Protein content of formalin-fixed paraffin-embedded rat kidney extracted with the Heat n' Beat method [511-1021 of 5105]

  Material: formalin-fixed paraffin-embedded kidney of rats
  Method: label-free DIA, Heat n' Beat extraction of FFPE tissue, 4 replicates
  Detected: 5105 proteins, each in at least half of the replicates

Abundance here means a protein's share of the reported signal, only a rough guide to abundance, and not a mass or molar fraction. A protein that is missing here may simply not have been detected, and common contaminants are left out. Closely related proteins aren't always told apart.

Rank,Gene,Protein,Abundance (%)
511,Ddx5,,0.028
512,Ggct,gamma-glutamylcyclotransferase,0.028
513,Samm50,Sorting and assembly machinery component 50 homolog,0.028
514,Ppib,Peptidyl-prolyl cis-trans isomerase B,0.028
515,Alpl,"Alkaline phosphatase, tissue-nonspecific isozyme",0.028
516,Cct3,T-complex protein 1 subunit gamma,0.027
517,Rps21,Small ribosomal subunit protein eS21,0.027
518,Hspa4,Heat shock 70 kDa protein 4,0.027
519,Sfxn1,Sideroflexin-1,0.027
520,Col5a2,Collagen type V alpha 2 chain,0.027
521,Esd,S-formylglutathione hydrolase,0.027
522,Fkbp1a,Peptidyl-prolyl cis-trans isomerase FKBP1A,0.027
523,Ndufb11,"NADH dehydrogenase [ubiquinone] 1 beta subcomplex subunit 11, mitochondrial",0.027
524,Lama5,Laminin subunit alpha-5,0.027
525,Prdx6,Peroxiredoxin-6,0.027
526,Arpc3,Actin-related protein 2/3 complex subunit 3,0.027
527,Eif5a,Eukaryotic translation initiation factor 5A-1,0.027
528,Gk,Glycerol kinase,0.027
529,Psma3,Proteasome subunit alpha type-3,0.027
530,Anxa1,Annexin A1,0.027
531,ENSRNOG00000067865,Transmembrane protein 107,0.026
532,Rab1b,small monomeric GTPase,0.026
533,L3hypdh,,0.026
534,Uba1,Ubiquitin-like modifier-activating enzyme 1,0.026
535,Psmb1,Proteasome subunit beta,0.026
536,Ndufb9,NADH dehydrogenase [ubiquinone] 1 beta subcomplex subunit 9,0.026
537,Atp5if1,"ATPase inhibitor, mitochondrial",0.026
538,Hspa1a,Heat shock 70 kDa protein 1A,0.026
539,AABR07016623.1,Large ribosomal subunit protein eL28,0.026
540,Rplp1,Large ribosomal subunit protein P1,0.026
541,Tbca,Tubulin-specific chaperone A,0.026
542,Gstz1,Maleylacetoacetate isomerase,0.026
543,Col1a2,Collagen type I alpha 2 chain,0.026
544,Aga,N(4)-(Beta-N-acetylglucosaminyl)-L-asparaginase,0.026
545,Pdia6,Protein disulfide-isomerase A6,0.026
546,Glb1,Beta-galactosidase,0.026
547,Col18a1,Collagen alpha-1(XVIII) chain,0.026
548,Myom1,Myomesin-1,0.025
549,Dhrs4,Dehydrogenase/reductase SDR family member 4,0.025
550,Ndufc2,,0.025
551,Rab5c,small monomeric GTPase,0.025
552,Cmbl,Carboxymethylenebutenolidase homolog,0.025
553,Myl9,Myosin light chain 9,0.025
554,Cmpk1,UMP-CMP kinase,0.025
555,Rpl30,Large ribosomal subunit protein eL30,0.025
556,Krt8,"Keratin, type II cytoskeletal 8",0.025
557,Gpi,Glucose-6-phosphate isomerase,0.025
558,Cct5,T-complex protein 1 subunit epsilon,0.025
559,Chchd3,Coiled-coil-helix-coiled-coil-helix domain containing 3,0.025
560,Adh1,Alcohol dehydrogenase 1,0.025
561,Hk1,hexokinase,0.025
562,Pura,Purine rich element binding protein A,0.024
563,Eif3a,Eukaryotic translation initiation factor 3 subunit A,0.024
564,Rhoa,Transforming protein RhoA,0.024
565,Ndufs4,"NADH dehydrogenase [ubiquinone] iron-sulfur protein 4, mitochondrial",0.024
566,Etfdh,,0.024
567,Hnrnpa1,Heterogeneous nuclear ribonucleoprotein A1,0.024
568,Ddx39b,Spliceosome RNA helicase Ddx39b,0.024
569,Auh,"Methylglutaconyl-CoA hydratase, mitochondrial",0.024
570,AABR07021573.2,Uncharacterized protein,0.024
571,Lypla1,Acyl-protein thioesterase 1,0.024
572,Lamc1,Laminin subunit gamma-1,0.024
573,Ndufab1,Acyl carrier protein,0.024
574,Xpnpep1,X-prolyl aminopeptidase 1,0.024
575,Idh3B,"Isocitrate dehydrogenase [NAD] subunit beta, mitochondrial",0.024
576,Gba3,Cytosolic beta-glucosidase,0.024
577,Lasp1,LIM and SH3 domain protein 1,0.024
578,Adk,Adenosine kinase,0.024
579,Acox1,Peroxisomal acyl-coenzyme A oxidase 1,0.024
580,Cct2,T-complex protein 1 subunit beta,0.024
581,Ndufa7,NADH dehydrogenase [ubiquinone] 1 alpha subcomplex subunit 7,0.024
582,Dhrs7l1,Dehydrogenase/reductase (SDR family) member 7,0.024
583,Col6a2,Collagen alpha-2(VI) chain,0.023
584,Hpx,Hemopexin,0.023
585,Fn1,Fibronectin,0.023
586,Kyat1,Kynurenine--oxoglutarate transaminase 1,0.023
587,ENSRNOG00000070978,,0.023
588,Psma1,Proteasome subunit alpha type-1,0.023
589,Kgd4,Alpha-ketoglutarate dehydrogenase subunit 4,0.023
590,Anxa2,Annexin A2,0.023
591,Ap2a2,AP-2 complex subunit alpha-2,0.023
592,Slc4a4,Anion exchange protein,0.023
593,Ppp2r1a,Protein phosphatase 2 scaffold subunit A alpha,0.023
594,Cst3,Cystatin-C,0.023
595,Mtarc2,Mitochondrial amidoxime reducing component 2,0.023
596,Acadvl,"Very long-chain specific acyl-CoA dehydrogenase, mitochondrial",0.023
597,Dmgdh,"Dimethylglycine dehydrogenase, mitochondrial",0.023
598,Epb41l3,Erythrocyte membrane protein band 4.1-like 3,0.023
599,Gstm6,,0.023
600,Cbs,Cystathionine beta-synthase,0.023
601,Rps25,Small ribosomal subunit protein eS25,0.023
602,Ddost,Dolichyl-diphosphooligosaccharide--protein glycosyltransferase 48 kDa subunit,0.023
603,S100a6,Protein S100-A6,0.023
604,Tubb3,Tubulin beta-3 chain,0.023
605,Macroh2a1,Core histone macro-H2A.1,0.023
606,Upb1,Beta-ureidopropionase,0.023
607,Serpina1,Alpha-1-antiproteinase,0.023
608,Pa2g4,Proliferation-associated protein 2G4,0.023
609,Cap1,Adenylyl cyclase-associated protein 1,0.023
610,Actr2,Actin-related protein 2,0.023
611,Man2b2,Ab2-450,0.023
612,Nipsnap2,Glioblastoma amplified sequence,0.022
613,Dpys,Dihydropyrimidinase,0.022
614,Fabp4,"Fatty acid-binding protein, adipocyte",0.022
615,Tpm1,Tropomyosin 1,0.022
616,Blvrb,Flavin reductase (NADPH),0.022
617,Hnrnpl,Heterogeneous nuclear ribonucleoprotein L,0.022
618,Psmb6,Proteasome subunit beta type-6,0.022
619,Txnrd1,"Thioredoxin reductase 1, cytoplasmic",0.022
620,Dpysl2,Dihydropyrimidinase-related protein 2,0.022
621,Actr3,Actin-related protein 3,0.022
622,Xylb,Xylulose kinase,0.022
623,Ctsd,Cathepsin D,0.022
624,Atp6v0a4,V-type proton ATPase subunit a,0.022
625,Letm1,Mitochondrial proton/calcium exchanger protein,0.022
626,Tinag,Tubulointerstitial nephritis antigen-like,0.022
627,Mat2a,S-adenosylmethionine synthase,0.022
628,Rps27l,Small ribosomal subunit protein eS27-like,0.022
629,Tcp1,T-complex protein 1 subunit alpha,0.022
630,Uqcrb,Cytochrome b-c1 complex subunit 7,0.022
631,Acmsd,2-amino-3-carboxymuconate-6-semialdehyde decarboxylase,0.022
632,Ndufa3,NADH dehydrogenase [ubiquinone] 1 alpha subcomplex subunit 3,0.022
633,Ube2d3,Ubiquitin-conjugating enzyme E2 D3,0.022
634,Add1,Alpha-adducin,0.022
635,Rpn1,Dolichyl-diphosphooligosaccharide--protein glycosyltransferase subunit 1,0.022
636,Pcbp2,Poly(rC) binding protein 2,0.022
637,Dhtkd1,2-oxoadipate dehydrogenase complex component E1,0.021
638,Eci3,Enoyl-CoA delta isomerase 2,0.021
639,Tln1,Talin 1,0.021
640,Alad,Delta-aminolevulinic acid dehydratase,0.021
641,Ndufa10,"NADH dehydrogenase [ubiquinone] 1 alpha subcomplex subunit 10, mitochondrial",0.021
642,Idh3g,,0.021
643,Lamb1,Laminin subunit beta-1,0.021
644,Ckmt1,"Creatine kinase U-type, mitochondrial",0.021
645,Rpl21,Large ribosomal subunit protein eL21,0.021
646,Gsn,Gelsolin,0.021
647,Rps17,Small ribosomal subunit protein eS17,0.021
648,Cubn,Cubilin,0.021
649,Srsf7,Serine and arginine rich splicing factor 7,0.021
650,Atp6v0d1,V-type proton ATPase subunit,0.021
651,Apmap,Adipocyte plasma membrane-associated protein,0.021
652,Atp6v1g1,V-type proton ATPase subunit G,0.021
653,Amt,Aminomethyltransferase,0.021
654,Vps35,Vacuolar protein sorting-associated protein 35,0.021
655,C1qbp,"Complement component 1 Q subcomponent-binding protein, mitochondrial",0.021
656,Aspa,Aspartoacylase,0.021
657,Ca5b,"Carbonic anhydrase 5B, mitochondrial",0.021
658,Rps24,Small ribosomal subunit protein eS24,0.021
659,Eef1b2,Elongation factor 1-beta,0.021
660,Slc3a2,Amino acid transporter heavy chain SLC3A2,0.021
661,Srsf5,Serine/arginine-rich splicing factor 5,0.021
662,Myh10,Myosin-10,0.021
663,Pls1,Plastin 1,0.021
664,Cct7,T-complex protein 1 subunit eta,0.021
665,Eif2s1,Eukaryotic translation initiation factor 2 subunit 1,0.021
666,Ptges3,Prostaglandin E synthase 3,0.02
667,Cyb5b,Cytochrome b5 type B,0.02
668,Ganab,Glucosidase II alpha subunit,0.02
669,Acss2,Propionate--CoA ligase,0.02
670,Fabp5,Fatty acid-binding protein 5,0.02
671,Rbmxrtl,"RNA-binding motif protein, X chromosome retrogene-like",0.02
672,Eci2,Enoyl-CoA delta isomerase 2,0.02
673,Cct4,T-complex protein 1 subunit delta,0.02
674,Sat2,Spermidine/spermine N1-acetyltransferase family member 2,0.02
675,Pgm1,,0.02
676,Rtn4,Reticulon-4,0.02
677,Uqcrh,"Cytochrome b-c1 complex subunit 6, mitochondrial",0.02
678,Rnh1,Ribonuclease inhibitor,0.02
679,Slc22a6,Solute carrier family 22 member 6,0.02
680,Ybx2,Y box binding protein 2,0.02
681,Ugt1a6,,0.019
682,Aspdh,Aspartate dehydrogenase domain-containing protein,0.019
683,Mmut,"Methylmalonyl-CoA mutase, mitochondrial",0.019
684,Ddx19a,RNA helicase,0.019
685,Mvp,Major vault protein,0.019
686,Ptbp1,Polypyrimidine tract-binding protein 1,0.019
687,Echdc2,Enoyl CoA hydratase domain containing 2,0.019
688,Fam151a,Protein FAM151A,0.019
689,Gnb2,Guanine nucleotide-binding protein G(I)/G(S)/G(T) subunit beta-2,0.019
690,Stip1,Stress-induced-phosphoprotein 1,0.019
691,Coro1a,Coronin-1A,0.019
692,Calm1,Calmodulin 1,0.019
693,Lonp1,"Lon protease homolog, mitochondrial",0.019
694,Cct6a,T-complex protein 1 subunit zeta,0.019
695,Srsf1,Serine/arginine-rich splicing factor 1,0.019
696,A1m,Alpha-1-macroglobulin,0.019
697,Atox1,Copper transport protein ATOX1,0.019
698,Lman1,"Lectin, mannose-binding, 1",0.019
699,Ndufs6l1,,0.019
700,Capzb,F-actin-capping protein subunit beta,0.019
701,Cp,Ceruloplasmin,0.019
702,Basp1,"Brain abundant, membrane attached signal protein 1",0.019
703,Glyctk,Glycerate kinase,0.019
704,Hmgb1,High mobility group protein B1,0.019
705,Hp1bp3,Heterochromatin protein 1-binding protein 3,0.019
706,Abat,"4-aminobutyrate aminotransferase, mitochondrial",0.019
707,Eif6,Eukaryotic translation initiation factor 6,0.019
708,Anxa4,Annexin,0.019
709,Psmb4,Proteasome subunit beta type-4,0.018
710,Ndufb10,NADH dehydrogenase [ubiquinone] 1 beta subcomplex subunit 10,0.018
711,Ybx1-ps20,"Y box binding protein 1, pseudogene 20",0.018
712,Rac1,Ras-related C3 botulinum toxin substrate 1,0.018
713,Acads,"Short-chain specific acyl-CoA dehydrogenase, mitochondrial",0.018
714,Agmat,"Guanidino acid hydrolase, mitochondrial",0.018
715,Lamb2,Laminin subunit beta-2,0.018
716,Bcat2,"Branched-chain-amino-acid aminotransferase, mitochondrial",0.018
717,Pcbp3,Poly(rC) binding protein 3,0.018
718,Nptn,Neuroplastin,0.018
719,Pecr,Peroxisomal trans-2-enoyl-CoA reductase,0.018
720,Ugp2,UTP--glucose-1-phosphate uridylyltransferase,0.018
721,RT1-A2,,0.018
722,Prkcsh,Glucosidase 2 subunit beta,0.018
723,Ncl,Nucleolin,0.018
724,Col4a3,Collagen type IV alpha 3 chain,0.018
725,Hprt1,Hypoxanthine-guanine phosphoribosyltransferase,0.018
726,Rps10,Small ribosomal subunit protein eS10,0.018
727,Acadsb,"Short/branched chain specific acyl-CoA dehydrogenase, mitochondrial",0.018
728,Copb2,Coatomer subunit beta',0.018
729,Ndufb6,NADH dehydrogenase [ubiquinone] 1 beta subcomplex subunit 6,0.018
730,Pccb,"Propionyl-CoA carboxylase beta chain, mitochondrial",0.018
731,Nat8,N-acetyltransferase 8,0.018
732,Ube2v2,Ubiquitin-conjugating enzyme E2 variant 2,0.018
733,Dync1h1,Cytoplasmic dynein 1 heavy chain 1,0.018
734,Snrpd3,,0.018
735,Ephx2,Bifunctional epoxide hydrolase 2,0.018
736,Ahcyl1,Adenosylhomocysteinase-like 1,0.018
737,Ctsh,Pro-cathepsin H,0.017
738,Prx,Periaxin,0.017
739,Rpl10al1,Ribosomal protein,0.017
740,Ddx25,ATP-dependent RNA helicase DDX25,0.017
741,Ap2b1,AP-2 complex subunit beta,0.017
742,Mlec,Malectin,0.017
743,Ptgr2,Prostaglandin reductase 2,0.017
744,Col12a1,,0.017
745,Oxct2a,"Succinyl-CoA:3-ketoacid coenzyme A transferase 2A, mitochondrial",0.017
746,Susd2,Sushi domain containing 2,0.017
747,Gk2,,0.017
748,Arf4,ADP-ribosylation factor 4,0.017
749,Cpt1a,"Carnitine O-palmitoyltransferase 1, liver isoform",0.017
750,Scly,Selenocysteine lyase,0.017
751,Vps26a,VPS26 retromer complex component A,0.017
752,Ap1b1,AP complex subunit beta,0.017
753,Ppp2ca,Serine/threonine-protein phosphatase 2A catalytic subunit alpha isoform,0.017
754,Ckmt2,"Creatine kinase S-type, mitochondrial",0.017
755,Cdc42,Cell division control protein 42 homolog,0.017
756,Slc12a1,Solute carrier family 12 member 1,0.017
757,Ank3,,0.017
758,Ndufb5,"NADH dehydrogenase [ubiquinone] 1 beta subcomplex subunit 5, mitochondrial",0.017
759,Gnai3,Guanine nucleotide-binding protein G(i) subunit alpha-3,0.017
760,Slc25a13,"Electrogenic aspartate/glutamate antiporter SLC25A13, mitochondrial",0.017
761,Ddc,Aromatic-L-amino-acid decarboxylase,0.017
762,Snap23,Synaptosomal-associated protein 23,0.017
763,Ndufa6,NADH dehydrogenase [ubiquinone] 1 alpha subcomplex subunit 6,0.017
764,Npm1,Nucleophosmin,0.017
765,Fgb,Fibrinogen beta chain,0.017
766,Ddx3x,RNA helicase,0.017
767,Mgll,Monoglyceride lipase,0.017
768,Elavl1,ELAV-like protein 1,0.017
769,Myo6,Unconventional myosin-VI,0.017
770,Adh5,Alcohol dehydrogenase class-3,0.017
771,Grpel1,"GrpE protein homolog 1, mitochondrial",0.016
772,Pnpo,Pyridoxine-5'-phosphate oxidase,0.016
773,Hexb,Beta-hexosaminidase subunit beta,0.016
774,Pabpc6,Polyadenylate-binding protein,0.016
775,Hnrnpul2,Heterogeneous nuclear ribonucleoprotein U-like 2,0.016
776,Cmc1,C-x(9)-C motif containing 1,0.016
777,Hnrnpr,Heterogeneous nuclear ribonucleoprotein Q,0.016
778,Scp2,Sterol carrier protein 2,0.016
779,Gc,Vitamin D-binding protein,0.016
780,Ppa2,,0.016
781,Fus,Fus RNA binding protein,0.016
782,Ripor2,Rho family-interacting cell polarization regulator 2,0.016
783,Pgd,"6-phosphogluconate dehydrogenase, decarboxylating",0.016
784,Pgm3,Phosphoacetylglucosamine mutase,0.016
785,Akr1c3l1,Aldo-keto reductase family 1 member C3-like 1,0.016
786,Lgals1,Galectin-1,0.016
787,Gldc,,0.016
788,Erp29,Endoplasmic reticulum resident protein 29,0.016
789,Rpn2,Dolichyl-diphosphooligosaccharide--protein glycosyltransferase subunit 2,0.016
790,Apoa4,Apolipoprotein A-IV,0.016
791,Vim,Vimentin,0.016
792,Sult1c2,Sulfotransferase,0.016
793,Ugt1a1,UDP-glucuronosyltransferase 1A1,0.016
794,Xdh,Xanthine dehydrogenase/oxidase,0.016
795,Acsl1,Long-chain-fatty-acid--CoA ligase 1,0.016
796,Ppic,Peptidyl-prolyl cis-trans isomerase,0.016
797,Psma5,Proteasome subunit alpha type,0.016
798,Ppia-ps13,Peptidyl-prolyl cis-trans isomerase,0.016
799,Akr1b1,Aldo-keto reductase family 1 member B1,0.016
800,Trap1,"Heat shock protein 75 kDa, mitochondrial",0.016
801,Asrgl1,Isoaspartyl peptidase/L-asparaginase,0.016
802,Myo1c,Unconventional myosin-Ic,0.016
803,Ca12,Carbonic anhydrase,0.016
804,Anp32b,Acidic leucine-rich nuclear phosphoprotein 32 family member B,0.016
805,Copa,Coatomer subunit alpha,0.016
806,Psmc1,26S proteasome regulatory subunit 4,0.016
807,Atp5mk,"ATP synthase F(0) complex subunit k, mitochondrial",0.016
808,Ahsg,Alpha-2-HS-glycoprotein,0.016
809,Hp,Haptoglobin,0.015
810,Bdh1,"D-beta-hydroxybutyrate dehydrogenase, mitochondrial",0.015
811,Rbp4,Retinol-binding protein 4,0.015
812,Cox7a2,"Cytochrome c oxidase subunit 7A2, mitochondrial",0.015
813,Cpped1,Serine/threonine-protein phosphatase CPPED1,0.015
814,Psma2,Proteasome subunit alpha type-2,0.015
815,Ctnna1,Catenin alpha-1,0.015
816,Arpc2,Actin-related protein 2/3 complex subunit 2,0.015
817,Fth1,,0.015
818,Lactb2,Endoribonuclease LACTB2,0.015
819,Q00728,Histone H2A type 4,0.015
820,Ywhah,14-3-3 protein eta,0.015
821,Actr1a,Alpha-centractin,0.015
822,Kpnb1,Importin subunit beta-1,0.015
823,Dars1,"Aspartate--tRNA ligase, cytoplasmic",0.015
824,Lmnb1,Lamin-B1,0.015
825,Ppp1cb,Serine/threonine-protein phosphatase PP1-beta catalytic subunit,0.015
826,Por,NADPH--cytochrome P450 reductase,0.015
827,Fmo1,Flavin-containing monooxygenase 1,0.015
828,Uso1,General vesicular transport factor p115,0.015
829,Prps2,Ribose-phosphate pyrophosphokinase 2,0.015
830,Hexa,Beta-hexosaminidase subunit alpha,0.015
831,Psma4,Proteasome subunit alpha type-4,0.015
832,Psme1,Proteasome activator complex subunit 1,0.015
833,Gls,"Glutaminase kidney isoform, mitochondrial",0.015
834,Ndufa5,NADH dehydrogenase [ubiquinone] 1 alpha subcomplex subunit 5,0.015
835,Lrpprc,"Leucine-rich PPR motif-containing protein, mitochondrial",0.015
836,Iqgap1,,0.015
837,Gdi1,Rab GDP dissociation inhibitor alpha,0.015
838,Hdlbp,,0.015
839,Snd1,Staphylococcal nuclease domain-containing protein 1,0.015
840,Atic,Bifunctional purine biosynthesis protein ATIC,0.015
841,Anxa3,Annexin A3,0.015
842,Rdx,Radixin,0.015
843,Sub1,Activated RNA polymerase II transcriptional coactivator p15,0.015
844,Ndufa9,"NADH dehydrogenase [ubiquinone] 1 alpha subcomplex subunit 9, mitochondrial",0.015
845,Dctn2,Dynactin subunit 2,0.015
846,Eef1a2,Elongation factor 1-alpha 2,0.015
847,Cdhr5,Cadherin-related family member 5,0.015
848,Akap2,A-kinase anchor protein 2,0.015
849,Tomm22,Mitochondrial import receptor subunit TOM22 homolog,0.015
850,Erp44,,0.015
851,Pdcd6ip,Programmed cell death 6-interacting protein,0.015
852,Slc27a2,Long-chain fatty acid transport protein 2,0.015
853,G3bp1,Ras GTPase-activating protein-binding protein 1,0.014
854,Set,Protein SET,0.014
855,Sardh,"Sarcosine dehydrogenase, mitochondrial",0.014
856,Anxa11,Annexin,0.014
857,H3-3b,Histone H3.3,0.014
858,Rtcb,RNA-splicing ligase RtcB homolog,0.014
859,Gars1,Glycine--tRNA ligase,0.014
860,Qprt,Nicotinate-nucleotide pyrophosphorylase [carboxylating],0.014
861,Gfm1,"Elongation factor G, mitochondrial",0.014
862,Psph,Phosphoserine phosphatase,0.014
863,Eea1,Early endosome antigen 1,0.014
864,Nono,Non-POU domain-containing octamer-binding protein,0.014
865,Emilin1,Elastin microfibril interfacer 1,0.014
866,Rbp1,Retinol-binding protein 1,0.014
867,Rab2a,small monomeric GTPase,0.014
868,Snx1,Sorting nexin-1,0.014
869,Atp6v1c1,V-type proton ATPase subunit C 1,0.014
870,Ufm1,Ubiquitin-fold modifier 1,0.014
871,Banf1,Barrier-to-autointegration factor,0.014
872,Acss3,"Acyl-CoA synthetase short-chain family member 3, mitochondrial",0.014
873,Ctsl,Procathepsin L,0.014
874,Ndufb4,NADH dehydrogenase [ubiquinone] 1 beta subcomplex subunit 4,0.014
875,Fat1,FAT atypical cadherin 1,0.014
876,Kmo,Kynurenine 3-monooxygenase,0.014
877,Cttn,Src substrate cortactin,0.014
878,Lin7c,Protein lin-7 homolog C,0.014
879,Sccpdh,Saccharopine dehydrogenase-like oxidoreductase,0.014
880,Ssr4,Translocon-associated protein subunit delta,0.014
881,Cnn3,Calponin-3,0.014
882,Lyrm4,LYR motif containing 4,0.014
883,Lrpap1,Alpha-2-macroglobulin receptor-associated protein,0.014
884,Ndufa12,NADH dehydrogenase [ubiquinone] 1 alpha subcomplex subunit 12,0.013
885,Pabpc4,Polyadenylate-binding protein,0.013
886,Fau,Small ribosomal subunit protein eS30,0.013
887,Usp5,Ubiquitin carboxyl-terminal hydrolase,0.013
888,Rad50,DNA repair protein RAD50,0.013
889,Nutf2,Nuclear transport factor 2,0.013
890,Lta4h,Leukotriene A-4 hydrolase,0.013
891,Snx2,Sorting nexin-2,0.013
892,Sacm1l,Phosphatidylinositol-3-phosphatase SAC1,0.013
893,Paics,Bifunctional phosphoribosylaminoimidazole carboxylase/phosphoribosylaminoimidazole succinocarboxamide synthetase,0.013
894,Ambp,Protein AMBP,0.013
895,Dynlrb1,Dynein light chain roadblock-type 1,0.013
896,Actg2,"Actin, gamma-enteric smooth muscle",0.013
897,Fgg,Fibrinogen gamma chain,0.013
898,Dhx9,ATP-dependent RNA helicase A,0.013
899,Ap2m1,AP-2 complex subunit mu,0.013
900,Acad8,"Isobutyryl-CoA dehydrogenase, mitochondrial",0.013
901,Tns1,Tensin 1,0.013
902,Snrnp70,U1 small nuclear ribonucleoprotein 70 kDa,0.013
903,Frrs1,Ferric-chelate reductase 1,0.013
904,Rad23b,UV excision repair protein RAD23 homolog B,0.013
905,Psmb5,Proteasome subunit beta,0.013
906,Cyp2d1,Cytochrome P450,0.013
907,AABR07028748.1,glyceraldehyde-3-phosphate dehydrogenase (phosphorylating),0.013
908,Eprs1,Bifunctional glutamate/proline--tRNA ligase,0.013
909,Gns,N-acetylglucosamine-6-sulfatase,0.013
910,Pgls,6-phosphogluconolactonase,0.013
911,Myh7,Myosin-7,0.013
912,Isoc1,Isochorismatase domain-containing protein 1,0.013
913,Arpc5,Actin-related protein 2/3 complex subunit 5,0.013
914,Acsf2,"Medium-chain acyl-CoA ligase ACSF2, mitochondrial",0.013
915,Slc6a19,Sodium-dependent neutral amino acid transporter B(0)AT1,0.013
916,A1i3,Alpha-1-inhibitor 3,0.013
917,Tmed2,Transmembrane emp24 domain-containing protein 2,0.013
918,Arg2,Arginase,0.013
919,Apoa1,Apolipoprotein A-I,0.013
920,Psme2,Proteasome activator complex subunit 2,0.013
921,Synj2bp,Synaptojanin-2-binding protein,0.013
922,Septin7,Septin,0.013
923,Copb1,Coatomer subunit beta,0.013
924,Psma6,Proteasome subunit alpha type-6,0.013
925,Cltrn,Collectrin,0.013
926,Khsrp,Far upstream element-binding protein 2,0.013
927,Hsd17b8,(3R)-3-hydroxyacyl-CoA dehydrogenase,0.013
928,Eif2s3,"Eukaryotic translation initiation factor 2 subunit 3, X-linked",0.013
929,Dynll2,"Dynein light chain 2, cytoplasmic",0.013
930,Stoml2,"Stomatin-like protein 2, mitochondrial",0.013
931,Mtch2,Mitochondrial carrier homolog 2,0.013
932,Cltb,Clathrin light chain B,0.013
933,Sptbn2,"Spectrin beta chain, non-erythrocytic 2",0.013
934,Ehd1,EH domain-containing protein 1,0.013
935,Psmb7,Proteasome subunit beta type-7,0.012
936,Cand1,Cullin-associated NEDD8-dissociated protein 1,0.012
937,Fubp1,Far upstream element-binding protein 1,0.012
938,Dync1i2,,0.012
939,Psmd13,26S proteasome non-ATPase regulatory subunit 13,0.012
940,Dpp3,Dipeptidyl peptidase 3,0.012
941,Ubqln1,Ubiquilin 1,0.012
942,Cyp4a12,Cytochrome P450 4A12,0.012
943,Lman2,,0.012
944,Add3,Gamma-adducin,0.012
945,Snrpb,Small nuclear ribonucleoprotein-associated protein B,0.012
946,Aldh16a1,Aldehyde dehydrogenase family 16 member A1,0.012
947,Pls3,Plastin-3,0.012
948,Ube2d2b,Ubiquitin-conjugating enzyme E2 D2B,0.012
949,Fis1,Mitochondrial fission 1 protein,0.012
950,Eif4a3,Eukaryotic initiation factor 4A-III,0.012
951,Sntb2,Beta-2-syntrophin,0.012
952,Ssr1,Translocon-associated protein subunit alpha,0.012
953,Tollip,Toll-interacting protein,0.012
954,Aass,"Alpha-aminoadipic semialdehyde synthase, mitochondrial",0.012
955,Ddx1,ATP-dependent RNA helicase DDX1,0.012
956,Tmed10,Transmembrane emp24 domain-containing protein 10,0.012
957,Psmb2,Proteasome subunit beta type-2,0.012
958,Nans,N-acetylneuraminate-9-phosphate synthase,0.012
959,Col4a4,Collagen type IV alpha 4 chain,0.012
960,Bgn,Biglycan,0.012
961,Elob,Elongin-B,0.012
962,Psmc6,26S proteasome regulatory subunit 10B,0.012
963,Tpmt,Thiopurine S-methyltransferase,0.012
964,Afmid,Kynurenine formamidase,0.012
965,Fga,Fibrinogen alpha chain,0.012
966,Rala,Ras-related protein Ral-A,0.012
967,Twf1,Twinfilin-1,0.012
968,Psmc2,26S proteasome regulatory subunit 7,0.012
969,Plpbp,Pyridoxal phosphate homeostasis protein,0.012
970,Stx7,Syntaxin-7,0.012
971,Aars1,"Alanine--tRNA ligase, cytoplasmic",0.012
972,Naprt,Nicotinate phosphoribosyltransferase,0.012
973,Glod4,Glyoxalase domain-containing protein 4,0.012
974,Timm50,Mitochondrial import inner membrane translocase subunit TIM50,0.012
975,Nucb1,Nucleobindin-1,0.012
976,Hyou1,Hypoxia up-regulated protein 1,0.012
977,Dera,Deoxyribose-phosphate aldolase,0.012
978,Aif1l,Allograft inflammatory factor 1-like,0.012
979,Npepps,Aminopeptidase,0.012
980,Ddb1,Damage-specific DNA binding protein 1,0.012
981,Snx5,Sorting nexin-5,0.012
982,Nfs1,Cysteine desulfurase,0.012
983,Tardbp,TAR DNA-binding protein 43,0.012
984,Myh9,,0.011
985,Pfkp,ATP-dependent 6-phosphofructokinase,0.011
986,Entpd5,Ectonucleoside triphosphate diphosphohydrolase 5,0.011
987,Slc25a10,Mitochondrial dicarboxylate carrier,0.011
988,Glo1,Lactoylglutathione lyase,0.011
989,Gnas,Guanine nucleotide-binding protein G(s) subunit alpha isoforms short,0.011
990,Lhpp,Phospholysine phosphohistidine inorganic pyrophosphate phosphatase,0.011
991,Impa1,Inositol-1-monophosphatase,0.011
992,Ilk,Scaffold protein ILK,0.011
993,Uqcrq,Cytochrome b-c1 complex subunit 8,0.011
994,Spr,Sepiapterin reductase,0.011
995,Btf3,Transcription factor BTF3,0.011
996,Ndufb8,,0.011
997,Tgfbi,Transforming growth factor-beta-induced protein ig-h3,0.011
998,Hdac6,Protein deacetylase HDAC6,0.011
999,Tpp2,,0.011
1000,Hnrnph1,Heterogeneous nuclear ribonucleoprotein H2,0.011
1001,Psmd11,26S proteasome non-ATPase regulatory subunit 11,0.011
1002,Pmpcb,Mitochondrial-processing peptidase subunit beta,0.011
1003,Tmed4,Transmembrane p24 trafficking protein 4,0.011
1004,Sar1b,Small COPII coat GTPase SAR1B,0.011
1005,Psmc5,26S proteasome regulatory subunit 8,0.011
1006,Gykl1,glycerol kinase,0.011
1007,Map4,Microtubule-associated protein,0.011
1008,Ndufv3,NADH:ubiquinone oxidoreductase subunit V3,0.011
1009,Rps29,Small ribosomal subunit protein uS14,0.011
1010,Atp6v1b1,Vacuolar proton pump subunit B,0.011
1011,Slc5a2,Sodium/glucose cotransporter 2,0.011
1012,Ostf1,Osteoclast-stimulating factor 1,0.011
1013,Hsph1,Heat shock protein 105 kDa,0.011
1014,Gcsh,"Glycine cleavage system H protein, mitochondrial",0.011
1015,Mtdh,Protein LYRIC,0.011
1016,Sult1b1,Sulfotransferase 1B1,0.011
1017,Phyh,"Phytanoyl-CoA dioxygenase, peroxisomal",0.011
1018,Palm,Paralemmin-1,0.011
1019,Rpl29,Large ribosomal subunit protein eL29,0.011
1020,Rab10,small monomeric GTPase,0.011
1021,Pdia4,Protein disulfide-isomerase A4,0.011